# Proteins in serum-free conditioned medium of human SW1353 chondrosarcoma cells (rows 1–198 of 397)

SW1353 is a human chondrosarcoma cell line often used as a stand-in for articular chondrocytes, the cells that build and maintain cartilage. The cells were kept for 24 hours in serum-free, phenol red-free medium, with or without 10 ng/ml interleukin-1β, an inflammatory cytokine that drives cartilage matrix breakdown in osteoarthritis, and the medium was collected. This page pools the treated and untreated media to describe what these cells release overall.

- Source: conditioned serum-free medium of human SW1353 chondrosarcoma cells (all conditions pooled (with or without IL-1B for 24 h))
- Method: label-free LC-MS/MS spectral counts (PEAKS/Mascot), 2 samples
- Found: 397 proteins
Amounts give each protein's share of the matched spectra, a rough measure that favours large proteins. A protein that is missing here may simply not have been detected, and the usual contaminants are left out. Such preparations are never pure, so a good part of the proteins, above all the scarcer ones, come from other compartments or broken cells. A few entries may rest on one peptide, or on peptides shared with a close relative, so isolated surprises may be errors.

| Gene name | Name | Amount (%) | Annotated in |
| --- | --- | --- | --- |
| FN1 | Fibronectin | 20 | secreted and extracellular space |
| COL1A2 | Collagen alpha-2(I) chain | 9.9 | secreted and extracellular space |
| COL1A1 | Collagen alpha-1(I) chain | 9.9 | secreted and extracellular space |
| FBN1 | Fibrillin-1 | 2.4 | secreted and extracellular space |
| FLNA | Filamin-A | 1.9 | cytoplasm and cell cortex |
| PLEC | Plectin | 1.7 | cytoplasm and cytoskeleton |
| AHNAK | Neuroblast differentiation-associated protein AHNAK | 1.5 | nucleus |
| THBS1 | Thrombospondin-1 | 1.1 | secreted and cell surface |
| MYH9 | Myosin-9 | 0.99 | cytoplasm and cytoskeleton |
| COL6A3 | Collagen alpha-3(VI) chain | 0.97 | secreted and extracellular space |
| COL5A1 | Collagen alpha-1(V) chain | 0.86 | secreted and extracellular space |
| HSPG2 | Basement membrane-specific heparan sulfate proteoglycan core protein | 0.85 | secreted and extracellular space |
| AGRN | Agrin | 0.85 | secreted and extracellular space |
| ECM1 | Extracellular matrix protein 1 | 0.82 | secreted and extracellular space |
| ACTB | Actin, cytoplasmic 1 | 0.77 | cytoplasm and cytoskeleton |
| FLNC | Filamin-C | 0.7 | cytoplasm and membrane |
| EFEMP1 | EGF-containing fibulin-like extracellular matrix protein 1 | 0.62 | secreted and extracellular space |
| VIM | Vimentin | 0.6 | cytoplasm and cytoskeleton |
| LMNA | Prelamin-A/C | 0.58 | nucleus and nucleoplasm |
| PKM | Pyruvate kinase PKM | 0.57 | cytoplasm and nucleus |
| MSN | Moesin | 0.52 | cell membrane and cytoplasm |
| NUCB1 | Nucleobindin-1 | 0.51 | Golgi and cytoplasm |
| NID1 | Nidogen-1 | 0.49 | secreted and extracellular space |
| MMP2 | 72 kDa type IV collagenase | 0.49 | secreted and extracellular space |
| POSTN | Periostin | 0.47 | Golgi and secreted |
| COL3A1 | Collagen alpha-1(III) chain | 0.45 | secreted and extracellular space |
| LAMC1 | Laminin subunit gamma-1 | 0.44 | secreted and extracellular space |
| COL4A2 | Collagen alpha-2(IV) chain | 0.43 | secreted and extracellular space |
| IGFBP7 | Insulin-like growth factor-binding protein 7 | 0.41 | secreted |
| FLNB | Filamin-B | 0.41 | cytoplasm and cell cortex |
| SRPX | Sushi repeat-containing protein SRPX | 0.4 | cell surface |
| PCOLCE | Procollagen C-endopeptidase enhancer 1 | 0.4 | secreted |
| TNC | Tenascin | 0.36 | secreted and extracellular space |
| NCL | Nucleolin | 0.36 | nucleus and nucleolus |
| LAMA1 | Laminin subunit alpha-1 | 0.35 | secreted and extracellular space |
| CLSTN1 | Calsyntenin-1 | 0.32 | postsynaptic cell membrane and endoplasmic reticulum |
| COL6A1 | Collagen alpha-1(VI) chain | 0.32 | secreted and extracellular space |
| THBS2 | Thrombospondin-2 | 0.32 |  |
| BMP1 | Bone morphogenetic protein 1 | 0.31 | Golgi and secreted |
| SRPX2 | Sushi repeat-containing protein SRPX2 | 0.31 | secreted and cytoplasm |
| HNRNPA1 | Heterogeneous nuclear ribonucleoprotein A1 | 0.29 | nucleus and cytoplasm |
| FSTL1 | Follistatin-related protein 1 | 0.28 | secreted |
| GRN | Progranulin | 0.28 | secreted and lysosome |
| CFI | Complement factor I | 0.28 | secreted and extracellular space |
| SRSF1 | Serine/arginine-rich splicing factor 1 | 0.28 | cytoplasm and nucleus |
| CFH | Complement factor H | 0.27 | secreted |
| SERPINE1 | Plasminogen activator inhibitor 1 | 0.27 | secreted |
| COL12A1 | Collagen alpha-1(XII) chain | 0.27 | secreted and extracellular space |
| HNRNPA2B1 | Heterogeneous nuclear ribonucleoproteins A2/B1 | 0.27 | nucleus and nucleoplasm |
| NPM1 | Nucleophosmin | 0.27 | nucleus and nucleolus |
| H3C15 | Histone H3.2 | 0.27 | nucleus and chromosome |
| CCDC80 | Coiled-coil domain-containing protein 80 | 0.27 | secreted and extracellular space |
| SPOCK1 | Testican-1 | 0.26 | secreted and extracellular space |
| LOXL3 | Lysyl oxidase homolog 3 | 0.25 | secreted and extracellular space |
| ITGBL1 | Integrin beta-like protein 1 | 0.25 | secreted |
| H1-4/H1-3 | Histone H1.4 | 0.25 | nucleus and chromosome |
| LTBP3 | Latent-transforming growth factor beta-binding protein 3 | 0.25 | secreted and extracellular space |
| IGFBP6 | Insulin-like growth factor-binding protein 6 | 0.24 | secreted |
| FUBP1 | Far upstream element-binding protein 1 | 0.24 | nucleus |
| CST3 | Cystatin-C | 0.24 | secreted |
| COL7A1 | Collagen alpha-1(VII) chain | 0.24 | secreted and extracellular space |
| STMN1 | Stathmin | 0.23 | cytoplasm and cytoskeleton |
| CALD1 | Caldesmon | 0.23 | cytoplasm and cytoskeleton |
| RRBP1 | Ribosome-binding protein 1 | 0.22 | endoplasmic reticulum |
| TKT | Transketolase | 0.21 |  |
| EFEMP2 | EGF-containing fibulin-like extracellular matrix protein 2 | 0.21 | secreted and extracellular space |
| LAMA4 | Laminin subunit alpha-4 | 0.21 | secreted and extracellular space |
| HTRA1 | Serine protease HTRA1 | 0.21 | cell membrane and secreted |
| PRDX1 | Peroxiredoxin-1 | 0.21 | cytoplasm and melanosome |
| CSPG4 | Chondroitin sulfate proteoglycan 4 | 0.21 | cell membrane and apical cell membrane |
| COL6A2 | Collagen alpha-2(VI) chain | 0.21 | secreted and extracellular space |
| IGFBP3 | Insulin-like growth factor-binding protein 3 | 0.2 | secreted and nucleus |
| LOX | Protein-lysine 6-oxidase | 0.2 | secreted and extracellular space |
| CORO1C | Coronin-1C | 0.2 | cell membrane and cell projection |
| H4C1 | Histone H4 | 0.19 | nucleus and chromosome |
| DPYSL2 | Dihydropyrimidinase-related protein 2 | 0.19 | cytoplasm and cytosol |
| RNASE1 | Ribonuclease pancreatic | 0.19 | secreted |
| PDIA3 | Protein disulfide-isomerase A3 | 0.19 | endoplasmic reticulum and melanosome |
| TIMP2 | Metalloproteinase inhibitor 2 | 0.18 | secreted |
| HSPA5 | Endoplasmic reticulum chaperone BiP | 0.18 | endoplasmic reticulum and melanosome |
| EIF3A | Eukaryotic translation initiation factor 3 subunit A | 0.18 | cytoplasm |
| ENO1 | Alpha-enolase | 0.18 | cytoplasm and cell membrane |
| CFL1 | Cofilin-1 | 0.18 | nucleus and cytoplasm |
| ZYX | Zyxin | 0.18 | cytoplasm and cytoskeleton |
| HMGB1 | High mobility group protein B1 | 0.18 | nucleus and chromosome |
| MAP4 | Microtubule-associated protein 4 | 0.18 | cytoplasm and cytoskeleton |
| HSPA8 | Heat shock cognate 71 kDa protein | 0.18 | cytoplasm and melanosome |
| OLFML3 | Olfactomedin-like protein 3 | 0.18 | secreted |
| LASP1 | LIM and SH3 domain protein 1 | 0.17 | cytoplasm and cell cortex |
| HSP90AB1 | Heat shock protein HSP 90-beta | 0.17 | cytoplasm and melanosome |
| C1R | Complement C1r subcomponent | 0.17 | secreted and cell surface |
| LAMB1 | Laminin subunit beta-1 | 0.16 | secreted and extracellular space |
| SFPQ | Splicing factor, proline- and glutamine-rich | 0.16 | nucleus and cytoplasm |
| GSN | Gelsolin | 0.16 | cytoplasm and cytoskeleton |
| RBMX | RNA-binding motif protein, X chromosome | 0.16 | nucleus |
| H2BC18 | Histone H2B type 2-F | 0.16 | nucleus and chromosome |
| NID2 | Nidogen-2 | 0.16 | secreted and extracellular space |
| EIF5A2 | Eukaryotic translation initiation factor 5A-2 | 0.15 | cytoplasm and nucleus |
| SEMA7A | Semaphorin-7A | 0.15 | cell membrane |
| LGALS3 | Galectin-3 | 0.15 | cytoplasm and nucleus |
| ILF3 | Interleukin enhancer-binding factor 3 | 0.15 | nucleus and nucleolus |
| LMNB1 | Lamin-B1 | 0.14 | nucleus |
| MXRA8 | Matrix remodeling-associated protein 8 | 0.14 | cell membrane and cell junction |
| CDH2 | Cadherin-2 | 0.14 | cell membrane and sarcolemma |
| PRSS23 | Serine protease 23 | 0.14 | secreted |
| SPARC | SPARC | 0.14 | secreted and extracellular space |
| EEF2 | Elongation factor 2 | 0.14 | cytoplasm and nucleus |
| SERBP1 | SERPINE1 mRNA-binding protein 1 | 0.14 | cytoplasm and nucleus |
| KHSRP | Far upstream element-binding protein 2 | 0.14 | nucleus and cytoplasm |
| TUBA1C | Tubulin alpha-1C chain | 0.14 | cytoplasm and cytoskeleton |
| MEGF6 | Multiple epidermal growth factor-like domains protein 6 | 0.14 | secreted |
| HSPA1A | Heat shock 70 kDa protein 1A | 0.14 | cytoplasm and nucleus |
| PFN1 | Profilin-1 | 0.13 | cytoplasm and cytoskeleton |
| QSOX1 | Sulfhydryl oxidase 1 | 0.13 | Golgi and secreted |
| PPIA | Peptidyl-prolyl cis-trans isomerase A | 0.13 | cytoplasm and secreted |
| COL8A1 | Collagen alpha-1(VIII) chain | 0.13 | secreted and extracellular space |
| FSCN1 | Fascin | 0.13 | cytoplasm and cytosol |
| HSPE1 | 10 kDa heat shock protein, mitochondrial | 0.13 | mitochondrion |
| EEF1A1P5 | Putative elongation factor 1-alpha-like 3 | 0.13 | cytoplasm |
| H2AC11 | Histone H2A type 1 | 0.13 | nucleus and chromosome |
| IGFBP2 | Insulin-like growth factor-binding protein 2 | 0.13 | secreted |
| HSPB1 | Heat shock protein beta-1 | 0.13 | cytoplasm and nucleus |
| GAS6 | Growth arrest-specific protein 6 | 0.12 | secreted |
| FNDC1 | Fibronectin type III domain-containing protein 1 | 0.12 | secreted |
| APP | Amyloid-beta precursor protein | 0.12 | cell membrane and membrane |
| LRP1 | Prolow-density lipoprotein receptor-related protein 1 | 0.12 | cell membrane and membrane |
| PARK7 | Parkinson disease protein 7 | 0.11 | cell membrane and cytoplasm |
| RPS28 | Small ribosomal subunit protein eS28 | 0.11 | cytoplasm and cytosol |
| MMP14 | Matrix metalloproteinase-14 | 0.11 | cell membrane and melanosome |
| ACTN4 | Alpha-actinin-4 | 0.11 | nucleus and cytoplasm |
| FHL1 | Four and a half LIM domains protein 1 | 0.11 | cytoplasm and nucleus |
| PDLIM1 | PDZ and LIM domain protein 1 | 0.11 | cytoplasm and cytoskeleton |
| LAMA5 | Laminin subunit alpha-5 | 0.11 | secreted and extracellular space |
| CCN2 | CCN family member 2 | 0.11 | secreted and extracellular space |
| EMILIN1 | EMILIN-1 | 0.1 | secreted and extracellular space |
| EEF1D | Elongation factor 1-delta | 0.1 | nucleus |
| PAM | Peptidyl-glycine alpha-amidating monooxygenase | 0.1 | cytoplasmic vesicle and secretory vesicle membrane |
| C1S | Complement C1s subcomponent | 0.1 | secreted and cell surface |
| SNRPB | Small nuclear ribonucleoprotein-associated proteins B and B' | 0.1 | cytoplasm and cytosol |
| FST | Follistatin | 0.1 | secreted and nucleus |
| TIMP1 | Metalloproteinase inhibitor 1 | 0.1 | secreted |
| LGALS3BP | Galectin-3-binding protein | 0.1 | secreted and extracellular space |
| FBN2 | Fibrillin-2 | 0.1 | secreted and extracellular space |
| NONO | Non-POU domain-containing octamer-binding protein | 0.1 | nucleus and nucleolus |
| LTBP1 | Latent-transforming growth factor beta-binding protein 1 | 0.1 | secreted and extracellular space |
| TPM4 | Tropomyosin alpha-4 chain | 0.1 | cytoplasm and cytoskeleton |
| TLN1 | Talin-1 | 0.094 | cell projection and ruffle membrane |
| HNRNPD | Heterogeneous nuclear ribonucleoprotein D0 | 0.094 | nucleus and cytoplasm |
| FKBP1A | Peptidyl-prolyl cis-trans isomerase FKBP1A | 0.092 | cytoplasm and cytosol |
| HNRNPK | Heterogeneous nuclear ribonucleoprotein K | 0.092 | cytoplasm and nucleus |
| LDHA | L-lactate dehydrogenase A chain | 0.092 | cytoplasm |
| RPS21 | Small ribosomal subunit protein eS21 | 0.092 | cytoplasm and cytosol |
| FKBP3 | Peptidyl-prolyl cis-trans isomerase FKBP3 | 0.092 | nucleus |
| HNRNPL | Heterogeneous nuclear ribonucleoprotein L | 0.092 | nucleus and nucleoplasm |
| SERPINE2 | Glia-derived nexin | 0.092 | secreted and extracellular space |
| LGALS1 | Galectin-1 | 0.091 | secreted and extracellular space |
| VAPA | Vesicle-associated membrane protein-associated protein A | 0.091 | endoplasmic reticulum and cell membrane |
| HNRNPA3 | Heterogeneous nuclear ribonucleoprotein A3 | 0.091 | nucleus |
| RARRES2 | Retinoic acid receptor responder protein 2 | 0.083 | secreted |
| TMPO | Lamina-associated polypeptide 2, isoforms beta/gamma | 0.083 | nucleus and cytoplasm |
| HDGF | Hepatoma-derived growth factor | 0.083 | nucleus and cytoplasm |
| MVP | Major vault protein | 0.083 | cytoplasm and nucleus |
| SULF2 | Extracellular sulfatase Sulf-2 | 0.083 | endoplasmic reticulum and Golgi |
| YBX1 | Y-box-binding protein 1 | 0.082 | cytoplasm and nucleus |
| KHDRBS1 | KH domain-containing, RNA-binding, signal transduction-associated protein 1 | 0.082 | nucleus and cytoplasm |
| SNED1 | Sushi, nidogen and EGF-like domain-containing protein 1 | 0.082 | secreted and extracellular space |
| VEGFC | Vascular endothelial growth factor C | 0.082 | secreted |
| VASP | Vasodilator-stimulated phosphoprotein | 0.082 | cytoplasm and cytoskeleton |
| CCN1 | CCN family member 1 | 0.082 | secreted |
| EDF1 | Endothelial differentiation-related factor 1 | 0.081 | cytoplasm and nucleus |
| HNRNPU | Heterogeneous nuclear ribonucleoprotein U | 0.081 | nucleus and chromosome |
| MATN2 | Matrilin-2 | 0.081 | secreted |
| COL4A1 | Collagen alpha-1(IV) chain | 0.075 | secreted and extracellular space |
| THRAP3 | Thyroid hormone receptor-associated protein 3 | 0.075 | nucleus and nucleoplasm |
| PPIB | Peptidyl-prolyl cis-trans isomerase B | 0.075 | virion and endoplasmic reticulum |
| B2M | Beta-2-microglobulin | 0.075 | secreted and cell surface |
| TNFRSF12A | Tumor necrosis factor receptor superfamily member 12A | 0.074 | membrane |
| LOXL2 | Lysyl oxidase homolog 2 | 0.074 | secreted and extracellular space |
| BOLA2 | BolA-like protein 2 | 0.074 | cytoplasm and nucleus |
| RPS27A | Ubiquitin-ribosomal protein eS31 fusion protein | 0.074 | cytoplasm and nucleus |
| SF3B2 | Splicing factor 3B subunit 2 | 0.074 | nucleus |
| GALNT5 | Polypeptide N-acetylgalactosaminyltransferase 5 | 0.074 | Golgi |
| RNASE4 | Ribonuclease 4 | 0.074 | secreted |
| THBS3 | Thrombospondin-3 | 0.074 |  |
| ARCN1 | Coatomer subunit delta | 0.074 | cytoplasm and Golgi |
| NME2 | Nucleoside diphosphate kinase B | 0.074 | cytoplasm and cell projection |
| ALDOA | Fructose-bisphosphate aldolase A | 0.074 | cytoplasm and myofibril |
| HSP90AA1 | Heat shock protein HSP 90-alpha | 0.073 | nucleus and cytoplasm |
| OLFML2B | Olfactomedin-like protein 2B | 0.073 | secreted |
| DUT | Deoxyuridine 5'-triphosphate nucleotidohydrolase, mitochondrial | 0.073 | nucleus and mitochondrion |
| HNRNPDL | Heterogeneous nuclear ribonucleoprotein D-like | 0.072 | nucleus and cytoplasm |
| CDH11 | Cadherin-11 | 0.065 | cell membrane |
| SDF4 | 45 kDa calcium-binding protein | 0.065 | Golgi and cytoplasm |
| ADAM10 | Disintegrin and metalloproteinase domain-containing protein 10 | 0.065 | cell membrane and Golgi |
| EEA1 | Early endosome antigen 1 | 0.065 | cytoplasm and early endosome membrane |
| NUCB2 | Nucleobindin-2 | 0.065 | Golgi and membrane |
| RPL13 | Large ribosomal subunit protein eL13 | 0.065 | cytoplasm |
| HMGN2 | Non-histone chromosomal protein HMG-17 | 0.064 | nucleus and cytoplasm |

Fibronectin and the two chains of type I collagen lead the list, followed by other extracellular matrix components such as fibrillin-1, thrombospondin-1, perlecan (HSPG2), agrin and collagens V, VI and XII, as expected for a mesenchymal cell secretome. Cytoskeletal and nuclear proteins such as filamins, plectin, AHNAK, actin, histones and hnRNPs are also detected; these likely come from vesicles or lysed cells, not from classical secretion. Values are each protein's share of the spectra, not absolute amounts, and the replicates are repeat cultures of one cell line, not samples from different individuals.